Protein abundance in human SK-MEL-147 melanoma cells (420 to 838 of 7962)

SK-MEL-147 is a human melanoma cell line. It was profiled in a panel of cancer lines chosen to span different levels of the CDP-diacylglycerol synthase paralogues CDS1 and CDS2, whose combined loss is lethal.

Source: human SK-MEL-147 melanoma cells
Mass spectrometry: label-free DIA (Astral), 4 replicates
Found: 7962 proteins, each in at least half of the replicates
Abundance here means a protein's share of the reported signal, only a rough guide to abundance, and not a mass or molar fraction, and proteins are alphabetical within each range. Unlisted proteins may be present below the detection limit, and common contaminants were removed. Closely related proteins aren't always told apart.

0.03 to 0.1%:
ACOT7 (Cytosolic acyl coenzyme A thioester hydrolase)
ACTR3 (Actin-related protein 3)
ADH5 (Alcohol dehydrogenase class-3)
AHSA1 (Activator of 90 kDa heat shock protein ATPase homolog 1)
AKR1A1 (Aldo-keto reductase family 1 member A1)
ALDH1A3 (Retinaldehyde dehydrogenase 3)
ANP32E (Acidic leucine-rich nuclear phosphoprotein 32 family member E)
AP2M1 (AP-2 complex subunit mu)
APEX1 (DNA repair nuclease/redox regulator APEX1)
APMAP (Adipocyte plasma membrane-associated protein)
ARHGAP1 (Rho GTPase-activating protein 1)
ARPC1B (Actin-related protein 2/3 complex subunit 1B)
ARPC5 (Actin-related protein 2/3 complex subunit 5)
ATP5F1C (ATP synthase F(1) complex subunit gamma, mitochondrial)
ATP5F1D (ATP synthase F(1) complex subunit delta, mitochondrial)
ATP5PB (ATP synthase peripheral stalk subunit b, mitochondrial)
B2M (Beta-2-microglobulin)
BOLA2 (BolA-like protein 2)
BSG (Basigin)
BZW2 (eIF5-mimic protein 1)
CAPNS1 (Calpain small subunit 1)
CAPS (Calcyphosin)
CAPZA1 (F-actin-capping protein subunit alpha-1)
CAV1 (Caveolin-1)
CCDC124 (Coiled-coil domain-containing protein 124)
CLIC4 (Chloride intracellular channel protein 4)
CNDP2 (Cytosolic non-specific dipeptidase)
COPA (Coatomer subunit alpha)
CTSD (Cathepsin D)
DARS1 (Aspartate--tRNA ligase, cytoplasmic)
DDT/DDTL (D-dopachrome decarboxylase)
DDX17 (Probable ATP-dependent RNA helicase DDX17)
DDX18 (ATP-dependent RNA helicase DDX18)
DDX39B (Spliceosome RNA helicase DDX39B)
DDX3X/DDX3Y (ATP-dependent RNA helicase DDX3X)
DEK (Protein DEK)
DLST (Dihydrolipoyllysine-residue succinyltransferase component of 2-oxoglutarate dehydrogenase complex, mitochondrial)
DNAJA1 (DnaJ homolog subfamily A member 1)
DNAJA2 (DnaJ homolog subfamily A member 2)
DPYSL2 (Dihydropyrimidinase-related protein 2)
DTYMK (Thymidylate kinase)
DYNC1I2 (Cytoplasmic dynein 1 intermediate chain 2)
EBP (3-beta-hydroxysteroid-Delta(8),Delta(7)-isomerase)
ECHS1 (Enoyl-CoA hydratase, mitochondrial)
EDF1 (Endothelial differentiation-related factor 1)
EIF1AY/EIF1AX (Eukaryotic translation initiation factor 1A, Y-chromosomal)
EIF3C/EIF3CL (Eukaryotic translation initiation factor 3 subunit C)
EIF3E (Eukaryotic translation initiation factor 3 subunit E)
EIF3L (Eukaryotic translation initiation factor 3 subunit L)
EIF4A3 (Eukaryotic initiation factor 4A-III)
EIF4B (Eukaryotic translation initiation factor 4B)
EIF4G1 (Eukaryotic translation initiation factor 4 gamma 1)
EIF4H (Eukaryotic translation initiation factor 4H)
ETF1 (Eukaryotic peptide chain release factor subunit 1)
FABP5 (Fatty acid-binding protein 5)
FARSB (Phenylalanine--tRNA ligase beta subunit)
FKBP3 (Peptidyl-prolyl cis-trans isomerase FKBP3)
FKBP4 (Peptidyl-prolyl cis-trans isomerase FKBP4)
GLUD1 (Glutamate dehydrogenase 1, mitochondrial)
GNG12 (Guanine nucleotide-binding protein G(I)/G(S)/G(O) subunit gamma-12)
GSN (Gelsolin)
H2BK1/H2BC26 (Histone H2B type 2-K1)
HADHA (Trifunctional enzyme subunit alpha, mitochondrial)
HLA-DRA (HLA class II histocompatibility antigen, DR alpha chain)
HM13 (Signal peptide peptidase)
HNRNPAB (Heterogeneous nuclear ribonucleoprotein A/B)
HNRNPH1 (Heterogeneous nuclear ribonucleoprotein H)
HNRNPH3 (Heterogeneous nuclear ribonucleoprotein H3)
IDH1 (Isocitrate dehydrogenase [NADP] cytoplasmic)
IPO7 (Importin-7)
KHSRP (Far upstream element-binding protein 2)
KRT87P/KRT86/KRT83/… (Putative keratin-87 protein)
LAMP1 (Lysosome-associated membrane glycoprotein 1)
LAMP2 (Lysosome-associated membrane glycoprotein 2)
MAGOHB/MAGOH (Protein mago nashi homolog 2)
MT-CO2 (Cytochrome c oxidase subunit 2)
MYDGF (Myeloid-derived growth factor)
NNMT (Nicotinamide N-methyltransferase)
NOP56 (Nucleolar protein 56)
NUDT21 (Cleavage and polyadenylation specificity factor subunit 5)
NUTF2 (Nuclear transport factor 2)
OLA1 (Obg-like ATPase 1)
OTUB1 (Ubiquitin thioesterase OTUB1)
PDIA4 (Protein disulfide-isomerase A4)
PFDN2 (Prefoldin subunit 2)
PFN2 (Profilin-2)
PHGDH (D-3-phosphoglycerate dehydrogenase)
PITPNB (Phosphatidylinositol transfer protein beta isoform)
PNP (Purine nucleoside phosphorylase)
PPA1 (Inorganic pyrophosphatase)
PPIAL4G/PPIAL4H/PPIAL4A/… (Peptidyl-prolyl cis-trans isomerase A-like 4G)
PPM1G (Protein phosphatase 1G)
PPP5C (Serine/threonine-protein phosphatase 5)
PRKDC (DNA-dependent protein kinase catalytic subunit)
PRMT1 (Protein arginine N-methyltransferase 1)
PSMA4 (Proteasome subunit alpha type-4)
PSMA7 (Proteasome subunit alpha type-7)
PSMB1 (Proteasome subunit beta type-1)
PSMB3 (Proteasome subunit beta type-3)
PSMB6 (Proteasome subunit beta type-6)
PSMC2 (26S proteasome regulatory subunit 7)
PSMC3 (26S proteasome regulatory subunit 6A)
PSMC4 (26S proteasome regulatory subunit 6B)
PSMC5 (26S proteasome regulatory subunit 8)
PSMC6 (26S proteasome regulatory subunit 10B)
PSMD1 (26S proteasome non-ATPase regulatory subunit 1)
PSMD13 (26S proteasome non-ATPase regulatory subunit 13)
PSMD14 (26S proteasome non-ATPase regulatory subunit 14)
PSMD6 (26S proteasome non-ATPase regulatory subunit 6)
PSMD7 (26S proteasome non-ATPase regulatory subunit 7)
PSME1 (Proteasome activator complex subunit 1)
RAB1A (Ras-related protein Rab-1A)
RAD23B (UV excision repair protein RAD23 homolog B)
RANGAP1 (Ran GTPase-activating protein 1)
RAP1A/RAP1B/RAP1BL (Ras-related protein Rap-1A)
RARS1 (Arginine--tRNA ligase, cytoplasmic)
RBM8A (RNA-binding protein 8A)
RCC2 (Protein RCC2)
REEP5 (Receptor expression-enhancing protein 5)
RPL22L1 (Ribosomal protein eL22-like)
RPL37A (Large ribosomal subunit protein eL43)
RPL38 (Large ribosomal subunit protein eL38)
RPN2 (Dolichyl-diphosphooligosaccharide--protein glycosyltransferase subunit 2)
RPS27L (Ribosomal protein eS27-like)
RSL1D1 (Ribosomal L1 domain-containing protein 1)
RTN3 (Reticulon-3)
SARNP (SAP domain-containing ribonucleoprotein)
SEPTIN2 (Septin-2)
SEPTIN7 (Septin-7)
SF3B1 (Splicing factor 3B subunit 1)
SF3B2 (Splicing factor 3B subunit 2)
SF3B6 (Splicing factor 3B subunit 6)
SND1 (Staphylococcal nuclease domain-containing protein 1)
SNRNP70 (U1 small nuclear ribonucleoprotein 70 kDa)
SNRPA (U1 small nuclear ribonucleoprotein A)
SNRPB2 (U2 small nuclear ribonucleoprotein B'')
SOD1 (Superoxide dismutase [Cu-Zn])
SRPRA (Signal recognition particle receptor subunit alpha)
ST13P5/ST13 (Putative protein FAM10A5)
TAF15 (TATA-binding protein-associated factor 2N)
TFG (Protein TFG)
TICAM2/TMED7 (TIR domain-containing adapter molecule 2)
TMED2 (Transmembrane emp24 domain-containing protein 2)
TOMM34 (Mitochondrial import receptor subunit TOM34)
U2AF1 (Splicing factor U2AF 35 kDa subunit)
U2AF2 (Splicing factor U2AF 65 kDa subunit)
UBE2M (NEDD8-conjugating enzyme Ubc12)
UBE2V1 (Ubiquitin-conjugating enzyme E2 variant 1)
UBL5 (Ubiquitin-like protein 5)
UQCRC1 (Cytochrome b-c1 complex subunit 1, mitochondrial)
UQCRC2 (Cytochrome b-c1 complex subunit 2, mitochondrial)
USF3 (Basic helix-loop-helix domain-containing protein USF3)
VARS1 (Valine--tRNA ligase)
YARS1 (Tyrosine--tRNA ligase, cytoplasmic)
YWHAH (14-3-3 protein eta)

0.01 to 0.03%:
ACAT1 (Acetyl-CoA acetyltransferase, mitochondrial)
ACSL3 (Fatty acid CoA ligase Acsl3)
AHNAK2 (Protein AHNAK2)
AKR1B1 (Aldo-keto reductase family 1 member B1)
ALDH18A1 (Delta-1-pyrroline-5-carboxylate synthase)
ALDH9A1 (4-trimethylaminobutyraldehyde dehydrogenase)
AP1B1/AP2B1 (AP-1 complex subunit beta-1)
API5 (Apoptosis inhibitor 5)
ARCN1 (Coatomer subunit delta)
ARL6IP5 (PRA1 family protein 3)
ARPC1A (Actin-related protein 2/3 complex subunit 1A)
ARPC3 (Actin-related protein 2/3 complex subunit 3)
ARPC5L (Actin-related protein 2/3 complex subunit 5-like protein)
ATOX1 (Copper transport protein ATOX1)
ATP1A1 (Sodium/potassium-transporting ATPase subunit alpha-1)
ATP2A2 (Sarcoplasmic/endoplasmic reticulum calcium ATPase 2)
ATP5F1E/ATP5F1EP2 (ATP synthase F(1) complex subunit epsilon, mitochondrial)
ATP5MF (ATP synthase F(0) complex subunit f, mitochondrial)
ATP5MG (ATP synthase F(0) complex subunit g, mitochondrial)
ATP5PD (ATP synthase peripheral stalk subunit d, mitochondrial)
ATP5PO (ATP synthase peripheral stalk subunit OSCP, mitochondrial)
ATP6V1A (V-type proton ATPase catalytic subunit A)
BAG2 (BAG family molecular chaperone regulator 2)
BANF1 (Barrier-to-autointegration factor)
BICD2 (Protein bicaudal D homolog 2)
BRIX1 (Ribosome biogenesis protein BRX1 homolog)
BUB3 (Mitotic checkpoint protein BUB3)
C19orf53 (Leydig cell tumor 10 kDa protein homolog)
CACYBP (Calcyclin-binding protein)
CALU (Calumenin)
CAND1 (Cullin-associated NEDD8-dissociated protein 1)
CAPN2 (Calpain-2 catalytic subunit)
CAT (Catalase)
CCNB1 (G2/mitotic-specific cyclin-B1)
CD151 (CD151 antigen)
CD59 (CD59 glycoprotein)
CD63 (CD63 antigen)
CDC42 (Cell division control protein 42 homolog)
CDV3 (Protein CDV3 homolog)
CHCHD3 (MICOS complex subunit MIC19)
CHMP1B (Charged multivesicular body protein 1b)
CIRBP (Cold-inducible RNA-binding protein)
CMPK1 (UMP-CMP kinase)
CNPY2 (Protein canopy homolog 2)
COMT (Catechol O-methyltransferase)
COPB1 (Coatomer subunit beta)
COPB2 (Coatomer subunit beta')
COPG1 (Coatomer subunit gamma-1)
CORO1B (Coronin-1B)
COX6C (Cytochrome c oxidase subunit 6C)
CPNE1 (Copine-1)
CPSF6 (Cleavage and polyadenylation specificity factor subunit 6)
CSDE1 (Cold shock domain-containing protein E1)
CSNK2A3/CSNK2A1 (Casein kinase II subunit alpha 3)
CSNK2B (Casein kinase II subunit beta)
CTPS1 (CTP synthase 1)
CYB5R3 (NADH-cytochrome b5 reductase 3)
CYCS (Cytochrome c)
DAZAP1 (DAZ-associated protein 1)
DDB1 (DNA damage-binding protein 1)
DDOST (Dolichyl-diphosphooligosaccharide--protein glycosyltransferase 48 kDa subunit)
DDX1 (ATP-dependent RNA helicase DDX1)
DDX19A/DDX19B (ATP-dependent RNA helicase DDX19A)
DDX39A (ATP-dependent RNA helicase DDX39A)
DHCR24 (Delta(24)-sterol reductase)
DLD (Dihydrolipoyl dehydrogenase, mitochondrial)
DNAJB1 (DnaJ homolog subfamily B member 1)
DNAJC8 (DnaJ homolog subfamily C member 8)
DNPH1 (5-hydroxymethyl-dUMP N-hydrolase)
DPYSL3 (Dihydropyrimidinase-related protein 3)
DYNLL2/DYNLL1 (Dynein light chain 2, cytoplasmic)
EFTUD2 (116 kDa U5 small nuclear ribonucleoprotein component)
EIF2A (Eukaryotic translation initiation factor 2A)
EIF3B (Eukaryotic translation initiation factor 3 subunit B)
EIF3H (Eukaryotic translation initiation factor 3 subunit H)
EIF3J (Eukaryotic translation initiation factor 3 subunit J)
EIF3M (Eukaryotic translation initiation factor 3 subunit M)
EIF4G2 (Eukaryotic translation initiation factor 4 gamma 2)
EIF5 (Eukaryotic translation initiation factor 5)
EIF5B (Eukaryotic translation initiation factor 5B)
ELOB (Elongin-B)
ELOC (Elongin-C)
ENO2 (Gamma-enolase)
EPRS1 (Bifunctional glutamate/proline--tRNA ligase)
ERH (Enhancer of rudimentary homolog)
ERO1A (ERO1-like protein alpha)
EWSR1 (RNA-binding protein EWS)
FADS2 (Acyl-CoA 6-desaturase)
FAM50A (Protein FAM50A)
FAM98B (Protein FAM98B)
FH (Fumarate hydratase, mitochondrial)
FKBP2 (Peptidyl-prolyl cis-trans isomerase FKBP2)
FSCN1 (Fascin)
G3BP2 (Ras GTPase-activating protein-binding protein 2)
G6PD (Glucose-6-phosphate 1-dehydrogenase)
GABARAPL2 (Gamma-aminobutyric acid receptor-associated protein-like 2)
GCN1 (Stalled ribosome sensor GCN1)
GMPS (GMP synthase [glutamine-hydrolyzing])
GNAI2 (Guanine nucleotide-binding protein G(i) subunit alpha-2)
GTPBP4 (GTP-binding protein 4)
H1-10 (Histone H1.10)
H1-4 (Histone H1.4)
H2BC1/H2BK1/H2BC26/… (Histone H2B type 1-A)
HACD2 (Very-long-chain (3R)-3-hydroxyacyl-CoA dehydratase 2)
HADHB (Trifunctional enzyme subunit beta, mitochondrial)
HDLBP (Vigilin)
HK1 (Hexokinase-1)
HMGB3 (High mobility group protein B3)
HMGCS1 (Hydroxymethylglutaryl-CoA synthase, cytoplasmic)
HNRNPR (Heterogeneous nuclear ribonucleoprotein R)
HNRNPUL2 (Heterogeneous nuclear ribonucleoprotein U-like protein 2)
HSD17B10 (3-hydroxyacyl-CoA dehydrogenase type-2)
HYOU1 (Hypoxia up-regulated protein 1)
IARS1 (Isoleucine--tRNA ligase, cytoplasmic)
IFI16 (Gamma-interferon-inducible protein 16)
ILK (Scaffold protein ILK)
IMMT (MICOS complex subunit MIC60)
IPO9 (Importin-9)
JPT1 (Jupiter microtubule associated homolog 1)
KIF5B (Kinesin-1 heavy chain)
KPNA2 (Importin subunit alpha-1)
KPNA3 (Importin subunit alpha-4)
LIMA1 (LIM domain and actin-binding protein 1)
LONP1 (Lon protease homolog, mitochondrial)
LRPPRC (Leucine-rich PPR motif-containing protein, mitochondrial)
M6PR (Cation-dependent mannose-6-phosphate receptor)
MAP1B (Microtubule-associated protein 1B)
MAP1LC3B2/MAP1LC3B (Microtubule-associated protein 1 light chain 3 beta 2)
MAP2K1 (Dual specificity mitogen-activated protein kinase kinase 1)
MAP4 (Microtubule-associated protein 4)
MARS1 (Methionine--tRNA ligase, cytoplasmic)
MATR3 (Matrin-3)
MCM2 (DNA replication licensing factor MCM2)
MCM6 (DNA replication licensing factor MCM6)
MCM7 (DNA replication licensing factor MCM7)
MSH6 (DNA mismatch repair protein Msh6)
MTA2 (Metastasis-associated protein MTA2)
MTCH2 (Mitochondrial carrier homolog 2)
MTDH (Protein LYRIC)
MYBBP1A (Myb-binding protein 1A)
MYOF (Myoferlin)
NANS (N-acetylneuraminate-9-phosphate synthase)
NCKAP1 (Nck-associated protein 1)
NIP7 (60S ribosome subunit biogenesis protein NIP7 homolog)
NNT (NAD(P) transhydrogenase, mitochondrial)
NOP16 (Nucleolar protein 16)
NRAS/KRAS/HRAS (GTPase NRas)
NUCKS1 (Nuclear ubiquitous casein and cyclin-dependent kinase substrate 1)
NUMA1 (Nuclear mitotic apparatus protein 1)
NUP93 (Nuclear pore complex protein Nup93)
OAT (Ornithine aminotransferase, mitochondrial)
PAFAH1B3 (Platelet-activating factor acetylhydrolase IB subunit alpha1)
PALM2AKAP2 (PALM2-AKAP2 fusion protein)
PCNP (PEST proteolytic signal-containing nuclear protein)
PDAP1 (28 kDa heat- and acid-stable phosphoprotein)
PDCD6 (Programmed cell death protein 6)
PDCD6IP (Programmed cell death 6-interacting protein)
PDLIM5 (PDZ and LIM domain protein 5)
PDLIM7 (PDZ and LIM domain protein 7)
PES1 (Pescadillo homolog)
PFKM (ATP-dependent 6-phosphofructokinase, muscle type)
PGAM5 (Serine/threonine-protein phosphatase PGAM5, mitochondrial)
PHF5A (PHD finger-like domain-containing protein 5A)
PLCG1 (1-phosphatidylinositol 4,5-bisphosphate phosphodiesterase gamma-1)
POLR3A (DNA-directed RNA polymerase III subunit RPC1)
PPIL1 (Peptidyl-prolyl cis-trans isomerase-like 1)
PPP1CA (Serine/threonine-protein phosphatase PP1-alpha catalytic subunit)
PRDX4 (Peroxiredoxin-4)
PRMT3 (Protein arginine N-methyltransferase 3)
PRPF8 (Pre-mRNA-processing-splicing factor 8)
PSMD4 (26S proteasome non-ATPase regulatory subunit 4)
PSMD8 (26S proteasome non-ATPase regulatory subunit 8)
PSME2 (Proteasome activator complex subunit 2)
PSMF1 (Proteasome inhibitor PI31 subunit)
PTBP2 (Polypyrimidine tract-binding protein 2)
PUF60 (Poly(U)-binding-splicing factor PUF60)
PYGB (Glycogen phosphorylase, brain form)
QARS1 (Glutamine--tRNA ligase)
RAB13 (Ras-related protein Rab-13)
RAB14 (Ras-related protein Rab-14)
RAB5C (Ras-related protein Rab-5C)
RALA (Ras-related protein Ral-A)
RBM14 (RNA-binding protein 14)
RBM3 (RNA-binding protein 3)
RBM39 (RNA-binding protein 39)
RBM4B/RBM4 (RNA-binding protein 4B)
RBMX/RBMXL1 (RNA-binding motif protein, X chromosome)
RCC1 (Regulator of chromosome condensation)
RCN1 (Reticulocalbin-1)
RHOG (Rho-related GTP-binding protein RhoG)
RNPS1 (RNA-binding protein with serine-rich domain 1)
RO60 (RNA-binding protein RO60)
RPF2 (Ribosome production factor 2 homolog)
RRP12 (RRP12-like protein)
RTCB (RNA-splicing ligase RtcB homolog)
S100A10 (Protein S100-A10)
S100A11 (Protein S100-A11)
S100A13 (Protein S100-A13)
SAE1 (SUMO-activating enzyme subunit 1)
SAR1A (Small COPII coat GTPase SAR1A)
SEC13 (Protein SEC13 homolog)
SEC22B (Vesicle-trafficking protein SEC22b)
SF3A3 (Splicing factor 3A subunit 3)
SF3B3 (Splicing factor 3B subunit 3)
SLC1A5 (Neutral amino acid transporter B(0))
SLC25A5 (ADP/ATP translocase 2)
SLC25A6 (ADP/ATP translocase 3)
SLC2A1 (Solute carrier family 2, facilitated glucose transporter member 1)
SLIRP (SRA stem-loop-interacting RNA-binding protein, mitochondrial)
SMAP (Small acidic protein)
SMC4 (Structural maintenance of chromosomes protein 4)
SNRNP200 (U5 small nuclear ribonucleoprotein 200 kDa helicase)
SNRPA1 (U2 small nuclear ribonucleoprotein A')
SNRPB/SNRPN (Small nuclear ribonucleoprotein-associated proteins B and B')
SNRPD1 (Small nuclear ribonucleoprotein Sm D1)
SNU13 (NHP2-like protein 1)
SNX3 (Sorting nexin-3)
SORD (Sorbitol dehydrogenase)
SPCS3 (Signal peptidase complex subunit 3)
SRPRB (Signal recognition particle receptor subunit beta)
SRSF2 (Serine/arginine-rich splicing factor 2)
SSBP1 (Single-stranded DNA-binding protein, mitochondrial)
SSR4 (Translocon-associated protein subunit delta)
STT3A (Dolichyl-diphosphooligosaccharide--protein glycosyltransferase subunit STT3A)
SUCLG1 (Succinate--CoA ligase [ADP/GDP-forming] subunit alpha, mitochondrial)
TBCA (Tubulin-specific chaperone A)
TBCB (Tubulin-folding cofactor B)
TCOF1 (Treacle protein)
TECR (Very-long-chain enoyl-CoA reductase)
TGM2 (Protein-glutamine gamma-glutamyltransferase 2)
THRAP3 (Thyroid hormone receptor-associated protein 3)
TLN1 (Talin-1)
TMA7 (Translation machinery-associated protein 7)
TMED10 (Transmembrane emp24 domain-containing protein 10)
TMX1 (Thioredoxin-related transmembrane protein 1)
TMX3 (Protein disulfide-isomerase TMX3)
TNPO1 (Transportin-1)
TOMM40 (Mitochondrial import receptor subunit TOM40 homolog)
TOMM70 (Mitochondrial import receptor subunit TOM70)
TOP1 (DNA topoisomerase 1)
TRAP1 (Heat shock protein 75 kDa, mitochondrial)
TRIP13 (Pachytene checkpoint protein 2 homolog)
TSN (Translin)
TUBB6 (Tubulin beta-6 chain)
TUBB8/TUBB8B/TUBB4A/… (Tubulin beta-8 chain)
TUT4 (Terminal uridylyltransferase 4)
TWF2 (Twinfilin-2)
TXNRD1 (Thioredoxin reductase 1, cytoplasmic)
UBAP2L (Ubiquitin-associated protein 2-like)
UBE2L3/UBE2L5 (Ubiquitin-conjugating enzyme E2 L3)
UBE2S (Ubiquitin-conjugating enzyme E2 S)
UBE2T (Ubiquitin-conjugating enzyme E2 T)
UCHL5 (Ubiquitin carboxyl-terminal hydrolase isozyme L5)
USP5 (Ubiquitin carboxyl-terminal hydrolase 5)
VAPA (Vesicle-associated membrane protein-associated protein A)
VAPB (Vesicle-associated membrane protein-associated protein B/C)
VBP1 (Prefoldin subunit 3)
VDAC3 (Non-selective voltage-gated ion channel VDAC3)
VPS29 (Vacuolar protein sorting-associated protein 29)
VPS35 (Vacuolar protein sorting-associated protein 35)
VRK1 (Serine/threonine-protein kinase VRK1)
WARS1 (Tryptophan--tRNA ligase, cytoplasmic)
WDR11 (WD repeat-containing protein 11)
XPO1 (Exportin-1)